## ERLIN2 (ER lipid raft associated 2) in Canis lupus

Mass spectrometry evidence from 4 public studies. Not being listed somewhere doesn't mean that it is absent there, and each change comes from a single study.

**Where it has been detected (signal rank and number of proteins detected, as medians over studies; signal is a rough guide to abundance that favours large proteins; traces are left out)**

• endothelial colony-forming cells [rank 1400 of 7200 (1 study)]

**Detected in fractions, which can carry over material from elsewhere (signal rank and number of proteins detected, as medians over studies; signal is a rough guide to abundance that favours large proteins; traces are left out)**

• cecum, mucus [rank 380 of 2700 (1 study)]
• distal colon, mucus [rank 450 of 3600 (1 study)]
• proximal colon, mucus [rank 450 of 3200 (1 study)]
• ileum, mucus [rank 560 of 3100 (1 study)]
• duodenum, mucus [rank 670 of 3300 (1 study)]
• jejunum, mucus [rank 710 of 3500 (1 study)]

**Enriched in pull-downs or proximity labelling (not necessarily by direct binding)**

• streptavidin pull-downs from canine MDCK cells stably expressing OSBP-TurboID-HA vs streptavidin pull-downs from wild-type canine MDCK cells without TurboID; OSBP-TurboID vs wild-type cells without TurboID: 52x (n=3)
• anti-GFP pull-downs from MDCK-C7 cells expressing tagged human claudins or GFP; claudin 14 pull-down vs GFP alone: 3.2x (n=4)
• anti-GFP pull-downs from MDCK-C7 cells expressing tagged human claudins or GFP; claudin 15 pull-down vs GFP alone: 2.3x (n=4)
• anti-GFP pull-downs from MDCK-C7 cells expressing tagged human claudins or GFP; claudin 18.1 pull-down vs GFP alone: quantified only in Claudin 18.1 (n=4)
• anti-GFP pull-downs from MDCK-C7 cells expressing tagged human claudins or GFP; claudin 18.2 pull-down vs GFP alone: quantified only in Claudin 18.2 (n=4)
• anti-GFP pull-downs from MDCK-C7 cells expressing tagged human claudins or GFP; claudin 24 pull-down vs GFP alone: 2.1x (n=4)